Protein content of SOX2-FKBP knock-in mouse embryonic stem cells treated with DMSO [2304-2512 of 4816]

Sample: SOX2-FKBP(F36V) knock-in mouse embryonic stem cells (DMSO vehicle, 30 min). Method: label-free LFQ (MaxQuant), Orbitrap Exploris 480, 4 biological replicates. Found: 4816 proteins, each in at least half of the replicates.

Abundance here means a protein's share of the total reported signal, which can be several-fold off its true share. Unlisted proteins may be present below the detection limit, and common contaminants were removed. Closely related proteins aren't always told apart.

Histone PARylation factor 1 (Hpf1) [Q8CFE2]: 57 ppm; NAD-dependent protein deacetylase sirtuin-1 (Sirt1) [Q923E4]: 57 ppm; Tyrosine-protein phosphatase non-receptor type 23 (Ptpn23) [Q6PB44]: 57 ppm; Kinesin-like protein KIF2A (Kif2a) [P28740]: 57 ppm; Nuclear inhibitor of protein phosphatase 1 (Ppp1r8) [Q8R3G1]: 57 ppm; Heme oxygenase 2 (Hmox2) [O70252]: 57 ppm; Adapter molecule crk (Crk) [Q64010]: 57 ppm; YLP motif-containing protein 1 (Ylpm1) [Q9R0I7]: 57 ppm; Histone chaperone ASF1A (Asf1a) [Q9CQE6]: 57 ppm; Protein O-glucosyltransferase 1 (Poglut1) [Q8BYB9]: 57 ppm; Developmental pluripotency-associated protein 4 (Dppa4) [Q8CCG4]: 57 ppm; Phosphomannomutase 2 (Pmm2) [Q9Z2M7]: 57 ppm; Semaphorin-4D (Sema4d) [O09126]: 57 ppm; Delta-aminolevulinic acid dehydratase (Alad) [P10518]: 57 ppm; WASH complex subunit 2 (Washc2) [Q6PGL7]: 57 ppm; Ephrin type-A receptor 2 (Epha2) [Q03145]: 56 ppm; NHS-like protein 3 (Nhsl3) [A2A7S8]: 56 ppm; DNA polymerase delta subunit 2 (Pold2) [O35654]: 56 ppm; Conserved oligomeric Golgi complex subunit 5 (Cog5) [Q8C0L8]: 56 ppm.
Gap junction beta-3 protein (Gjb3) [P28231]: 56 ppm; N-alpha-acetyltransferase 40 (Naa40) [Q8VE10]: 56 ppm; HCLS1-binding protein 3 (Hs1bp3) [Q3TC93]: 56 ppm; Zinc finger protein 532 (Znf532) [Q6NXK2]: 56 ppm; Ras-related protein Rab-21 (Rab21) [P35282]: 56 ppm; RNA-binding protein 4 (Rbm4) [Q8C7Q4]: 56 ppm; Ribonuclease P protein subunit p29 (Pop4) [Q9CR08]: 56 ppm; E3 ubiquitin-protein ligase UBR5 (Ubr5) [Q80TP3]: 56 ppm; Leukocyte elastase inhibitor A (Serpinb1a) [Q9D154]: 56 ppm; Telomeric repeat-binding factor 1 (Terf1) [P70371]: 56 ppm; BPTF-associated chromatin complex component 1 (Bacc1) [Q9DCT6]: 56 ppm; Myeloid-associated differentiation marker (Myadm) [O35682]: 56 ppm; Endoplasmic reticulum-Golgi intermediate compartment protein 1 (Ergic1) [Q9DC16]: 56 ppm; Complex I assembly factor ACAD9, mitochondrial (Acad9) [Q8JZN5]: 56 ppm; Small ribosomal subunit protein mS34 (Mrps34) [Q9JIK9]: 56 ppm; THO complex subunit 6 homolog (Thoc6) [Q5U4D9]: 56 ppm; U3 small nucleolar ribonucleoprotein protein IMP4 (Imp4) [Q8VHZ7]: 55 ppm; Membrane-associated progesterone receptor component 2 (Pgrmc2) [Q80UU9]: 55 ppm; DNA replication complex GINS protein PSF1 (Gins1) [Q9CZ15]: 55 ppm.
Small ribosomal subunit protein uS3m (Mrps24) [Q9CQV5]: 55 ppm; Mitotic checkpoint serine/threonine-protein kinase BUB1 beta (Bub1b) [Q9Z1S0]: 55 ppm; Guanine nucleotide-binding protein subunit alpha-11 (Gna11) [P21278]: 55 ppm; POU domain, class 2, transcription factor 1 (Pou2f1) [P25425]: 55 ppm; THO complex subunit 2 (Thoc2) [B1AZI6]: 55 ppm; Cyclin-T2 (Ccnt2) [Q7TQK0]: 55 ppm; Ergosterol biosynthetic protein 28 homolog (Erg28) [Q9ERY9]: 55 ppm; Desmoplakin (Dsp) [E9Q557]: 55 ppm; THO complex subunit 7 homolog (Thoc7) [Q7TMY4]: 55 ppm; Conserved oligomeric Golgi complex subunit 4 (Cog4) [Q8R1U1]: 55 ppm; Sec1 family domain-containing protein 1 (Scfd1) [Q8BRF7]: 55 ppm; Charged multivesicular body protein 4c (Chmp4c) [Q9D7F7]: 55 ppm; Protein Niban 2 (Niban2) [Q8R1F1]: 55 ppm; Regulation of nuclear pre-mRNA domain-containing protein 1B (Rprd1b) [Q9CSU0]: 55 ppm; Dual specificity mitogen-activated protein kinase kinase 3 (Map2k3) [O09110]: 55 ppm; Aminopeptidase B (Rnpep) [Q8VCT3]: 55 ppm; Serine/threonine-protein phosphatase 2A 56 kDa regulatory subunit gamma isoform (Ppp2r5c) [Q60996]: 54 ppm; Pirin (Pir) [Q9D711]: 54 ppm; RNA polymerase II-associated protein 1 (Rpap1) [Q80TE0]: 54 ppm.
Cell division cycle protein 23 homolog (Cdc23) [Q8BGZ4]: 54 ppm; eIF-2-alpha kinase GCN2 (Eif2ak4) [Q9QZ05]: 54 ppm; Neurolysin, mitochondrial (Nln) [Q91YP2]: 54 ppm; Guanine nucleotide-binding protein G(i) subunit alpha-3 (Gnai3) [Q9DC51]: 54 ppm; Protein KRI1 homolog (Kri1) [Q8VDQ9]: 54 ppm; Mannose-6-phosphate isomerase (Mpi) [Q924M7]: 54 ppm; Small ribosomal subunit protein mS23 (Mrps23) [Q8VE22]: 54 ppm; Serine/threonine-protein phosphatase 2A 55 kDa regulatory subunit B delta isoform (Ppp2r2d) [Q925E7]: 54 ppm; Oligoribonuclease, mitochondrial (Rexo2) [Q9D8S4]: 54 ppm; Zinc finger CCCH-type antiviral protein 1 (Zc3hav1) [Q3UPF5]: 54 ppm; Protein LSM14 homolog A (Lsm14a) [Q8K2F8]: 54 ppm; Protein FAM32A (Fam32a) [Q9CR80]: 54 ppm; Extended synaptotagmin-1 (Esyt1) [Q3U7R1]: 54 ppm; Charged multivesicular body protein 3 (Chmp3) [Q9CQ10]: 54 ppm; CD2 antigen cytoplasmic tail-binding protein 2 (Cd2bp2) [Q9CWK3]: 54 ppm; RNA polymerase II-associated protein 3 (Rpap3) [Q9D706]: 54 ppm; Alpha-adducin (Add1) [Q9QYC0]: 54 ppm; CD2-associated protein (Cd2ap) [Q9JLQ0]: 54 ppm; Guanine nucleotide-binding protein-like 3-like protein (Gnl3l) [Q6PGG6]: 54 ppm.
Iron-sulfur clusters transporter ABCB7, mitochondrial (Abcb7) [Q61102]: 53 ppm; Ras-related protein Rab-4A (Rab4a) [P56371]: 53 ppm; Kinesin-like protein KIF20A (Kif20a) [P97329]: 53 ppm; Rho GTPase-activating protein 17 (Arhgap17) [Q3UIA2]: 53 ppm; GTP-binding protein Rheb (Rheb) [Q921J2]: 53 ppm; Protein SDA1 homolog (Sdad1) [Q80UZ2]: 53 ppm; Sterol-4-alpha-carboxylate 3-dehydrogenase, decarboxylating (Nsdhl) [Q9R1J0]: 53 ppm; Protein timeless homolog (Timeless) [Q9R1X4]: 53 ppm; Guanine nucleotide-binding protein-like 1 (Gnl1) [P36916]: 53 ppm; DNA repair protein XRCC1 (Xrcc1) [Q60596]: 53 ppm; Dolichol-phosphate mannosyltransferase subunit 3 (Dpm3) [Q9D1Q4]: 53 ppm; 6-phosphogluconolactonase (Pgls) [Q9CQ60]: 53 ppm; Adaptin ear-binding coat-associated protein 1 (Necap1) [Q9CR95]: 53 ppm; Acyl carrier protein, mitochondrial (Ndufab1) [Q9CR21]: 53 ppm; Protein tyrosine phosphatase type IVA 2 (Ptp4a2) [O70274]: 53 ppm; Probable U3 small nucleolar RNA-associated protein 11 (Utp11) [Q9CZJ1]: 53 ppm; Condensin-2 complex subunit G2 (Ncapg2) [Q6DFV1]: 53 ppm; Ataxin-2 (Atxn2) [O70305]: 53 ppm; Zinc finger protein 431 (Znf431) [E9QAG8]: 53 ppm.
Calpain-5 (Capn5) [O08688]: 53 ppm; Serine--tRNA ligase, mitochondrial (Sars2) [Q9JJL8]: 53 ppm; MAP kinase-activated protein kinase 5 (Mapkapk5) [O54992]: 53 ppm; Holocytochrome c-type synthase (Hccs) [P53702]: 53 ppm; Histone-lysine N-methyltransferase, H3 lysine-36 specific (Nsd1) [O88491]: 53 ppm; Acylamino-acid-releasing enzyme (Apeh) [Q8R146]: 53 ppm; DNA replication complex GINS protein PSF2 (Gins2) [Q9D600]: 53 ppm; Rho guanine nucleotide exchange factor 18 (Arhgef18) [Q6P9R4]: 53 ppm; DNA replication complex GINS protein SLD5 (Gins4) [Q99LZ3]: 52 ppm; ATP-dependent RNA helicase DHX8 (Dhx8) [A2A4P0]: 52 ppm; THO complex subunit 1 (Thoc1) [Q8R3N6]: 52 ppm; Proline/serine-rich coiled-coil protein 1 (Psrc1) [Q9D0P7]: 52 ppm; Activator of basal transcription 1 (Abt1) [Q9QYL7]: 52 ppm; Active breakpoint cluster region-related protein (Abr) [Q5SSL4]: 52 ppm; Protein IWS1 homolog (Iws1) [Q8C1D8]: 52 ppm; CWF19-like protein 1 (Cwf19l1) [Q8CI33]: 52 ppm; Thioredoxin-related transmembrane protein 1 (Tmx1) [Q8VBT0]: 52 ppm; SR-related and CTD-associated factor 4 (Scaf4) [Q7TSH6]: 52 ppm; Coatomer subunit gamma-2 (Copg2) [Q9QXK3]: 52 ppm.
Huntingtin-interacting protein 1 (Hip1) [Q8VD75]: 52 ppm; Zinc finger CCCH domain-containing protein 4 (Zc3h4) [Q6ZPZ3]: 52 ppm; Transcription initiation factor IIA subunit 2 (Gtf2a2) [Q80ZM7]: 52 ppm; THO complex subunit 5 homolog (Thoc5) [Q8BKT7]: 52 ppm; Actin nucleation-promoting factor WASL (Wasl) [Q91YD9]: 52 ppm; Protein Niban 1 (Niban1) [Q3UW53]: 52 ppm; Chromodomain-helicase-DNA-binding protein 1 (Chd1) [P40201]: 52 ppm; Nidogen-1 (Nid1) [P10493]: 52 ppm; Dihydropyrimidinase-related protein 2 (Dpysl2) [O08553]: 52 ppm; Transducin-like enhancer protein 4 (Tle4) [Q62441]: 52 ppm; Prostaglandin F2 receptor negative regulator (Ptgfrn) [Q9WV91]: 52 ppm; Protein zwilch homolog (Zwilch) [Q8R060]: 52 ppm; MHC class II regulatory factor RFX1 (Rfx1) [P48377]: 52 ppm; Protein strawberry notch homolog 1 (Sbno1) [Q689Z5]: 52 ppm; Transcription factor EB (Tfeb) [Q9R210]: 52 ppm; Protein LSM12 (Lsm12) [Q9D0R8]: 52 ppm; Procathepsin L (Ctsl) [P06797]: 52 ppm; Anaphase-promoting complex subunit 7 (Anapc7) [Q9WVM3]: 52 ppm; Peptidyl-tRNA hydrolase 2, mitochondrial (Ptrh2) [Q8R2Y8]: 52 ppm.
Deubiquitinase OTUD6B (Otud6b) [Q8K2H2]: 52 ppm; BRCA2 and CDKN1A-interacting protein (Bccip) [Q9CWI3]: 52 ppm; N-acylneuraminate cytidylyltransferase (Cmas) [Q99KK2]: 52 ppm; Ubiquitin-conjugating enzyme E2 C (Ube2c) [Q9D1C1]: 52 ppm; Ribonuclease P protein subunit p40 (Rpp40) [Q8R1F9]: 52 ppm; ELKS/Rab6-interacting/CAST family member 1 (Erc1) [Q99MI1]: 52 ppm; Origin recognition complex subunit 1 (Orc1) [Q9Z1N2]: 52 ppm; Dynein axonemal assembly factor 10 (Dnaaf10) [Q8BGF3]: 52 ppm; La-related protein 4B (Larp4b) [Q6A0A2]: 52 ppm; Exportin-7 (Xpo7) [Q9EPK7]: 51 ppm; Reticulocalbin-2 (Rcn2) [Q8BP92]: 51 ppm; RNA polymerase-associated protein RTF1 homolog (Rtf1) [A2AQ19]: 51 ppm; Inositol-trisphosphate 3-kinase C (Itpkc) [Q7TS72]: 51 ppm; Methionine aminopeptidase 2 (Metap2) [O08663]: 51 ppm; Ribosome production factor 1 (Rpf1) [Q7TND5]: 51 ppm; Small ribosomal subunit protein bS6m (Mrps6) [P58064]: 51 ppm; Omega-amidase NIT2 (Nit2) [Q9JHW2]: 51 ppm; Zinc finger CCCH domain-containing protein 11A (Zc3h11a) [Q6NZF1]: 51 ppm; Cell surface A33 antigen (Gpa33) [Q9JKA5]: 51 ppm.
N-acylneuraminate-9-phosphatase (Nanp) [Q9CPT3]: 51 ppm; Probable helicase senataxin (Setx) [A2AKX3]: 51 ppm; Tight junction protein 1 (Tjp1) [P39447]: 51 ppm; Acyl-protein thioesterase 2 (Lypla2) [Q9WTL7]: 51 ppm; Dimethyladenosine transferase (Dimt1) [Q9D0D4]: 51 ppm; Protein FAM76B (Fam76b) [Q80XP8]: 51 ppm; Golgin subfamily A member 4 (Golga4) [Q91VW5]: 51 ppm; Guanine nucleotide-binding protein G(I)/G(S)/G(O) subunit gamma-5 (Gng5) [Q80SZ7]: 51 ppm; Endoplasmic reticulum membrane protein complex subunit 7 (Emc7) [Q9EP72]: 51 ppm; Coiled-coil-helix-coiled-coil-helix domain-containing protein 5 (Chchd5) [Q9CQP3]: 51 ppm; Mortality factor 4-like protein 2 (Morf4l2) [Q9R0Q4]: 51 ppm; Amine oxidase [flavin-containing] A (Maoa) [Q64133]: 51 ppm; Histone deacetylase 4 (Hdac4) [Q6NZM9]: 51 ppm; Proteasome inhibitor PI31 subunit (Psmf1) [Q8BHL8]: 51 ppm; Protein FAM25A (Fam25a) [Q8CF02]: 51 ppm; RAB11-binding protein RELCH (Relch) [Q148V7]: 51 ppm; Methylsterol monooxygenase 1 (Msmo1) [Q9CRA4]: 51 ppm; Transmembrane protein 209 (Tmem209) [Q8BRG8]: 51 ppm; E3 ubiquitin-protein ligase RNF181 (Rnf181) [Q9CY62]: 51 ppm.
Double-strand break repair protein MRE11 (Mre11) [Q61216]: 51 ppm; Casein kinase I isoform delta (Csnk1d) [Q9DC28]: 50 ppm; Tropomodulin-3 (Tmod3) [Q9JHJ0]: 50 ppm; Poly(ADP-ribose) glycohydrolase (Parg) [O88622]: 50 ppm; Zinc finger protein 280C (Znf280c) [Q6P3Y5]: 50 ppm; UDP-glucose 4-epimerase (Gale) [Q8R059]: 50 ppm; Trafficking protein particle complex subunit 3 (Trappc3) [O55013]: 50 ppm; Phosphopantothenate--cysteine ligase (Ppcs) [Q8VDG5]: 50 ppm; Cyclin-dependent kinase 17 (Cdk17) [Q8K0D0]: 50 ppm; Thymocyte nuclear protein 1 (Thyn1) [Q91YJ3]: 50 ppm; Torsin-1A-interacting protein 2 (Tor1aip2) [Q8BYU6]: 50 ppm; Peroxisomal 2,4-dienoyl-CoA reductase [(3E)-enoyl-CoA-producing] (Decr2) [Q9WV68]: 50 ppm; Stromal cell-derived factor 2-like protein 1 (Sdf2l1) [Q9ESP1]: 50 ppm; Serum response factor-binding protein 1 (Srfbp1) [Q9CZ91]: 50 ppm; LLGL scribble cell polarity complex component 2 (Llgl2) [Q3TJ91]: 50 ppm; LIM and senescent cell antigen-like-containing domain protein 1 (Lims1) [Q99JW4]: 50 ppm; SPARC (Sparc) [P07214]: 50 ppm; Tetratricopeptide repeat protein 9C (Ttc9c) [Q810A3]: 50 ppm; Peptidyl-prolyl cis-trans isomerase E (Ppie) [Q9QZH3]: 50 ppm.
Paired amphipathic helix protein Sin3b (Sin3b) [Q62141]: 50 ppm; Integrator complex subunit 13 (IntS13) [Q8QZV7]: 50 ppm; Phospholysine phosphohistidine inorganic pyrophosphate phosphatase (Lhpp) [Q9D7I5]: 50 ppm; ADP-ribosylation factor 6 (Arf6) [P62331]: 50 ppm; Tensin-3 (Tns3) [Q5SSZ5]: 50 ppm; Serine/threonine-protein kinase MARK2 (Mark2) [Q05512]: 50 ppm; Cleavage and polyadenylation specificity factor subunit 2 (Cpsf2) [O35218]: 50 ppm; 7SK snRNA methylphosphate capping enzyme (Mepce) [Q8K3A9]: 49 ppm; Protein LTV1 homolog (Ltv1) [Q6NSQ7]: 49 ppm; Sorting nexin-18 (Snx18) [Q91ZR2]: 49 ppm; 2-iminobutanoate/2-iminopropanoate deaminase (Rida) [P52760]: 49 ppm; Flt3-interacting zinc finger protein 1 (Fiz1) [Q9WTJ4]: 49 ppm; Chromatin assembly factor 1 subunit B (Chaf1b) [Q9D0N7]: 49 ppm; Small ribosomal subunit protein mS22 (Mrps22) [Q9CXW2]: 49 ppm; Protein regulator of cytokinesis 1 (Prc1) [Q99K43]: 49 ppm; Junctional adhesion molecule B (Jam2) [Q9JI59]: 49 ppm; Apoptosis-associated speck-like protein containing a CARD (Pycard) [Q9EPB4]: 49 ppm; NADH dehydrogenase [ubiquinone] 1 beta subcomplex subunit 3 (Ndufb3) [Q9CQZ6]: 49 ppm; WASH complex subunit 4 (Washc4) [Q3UMB9]: 49 ppm.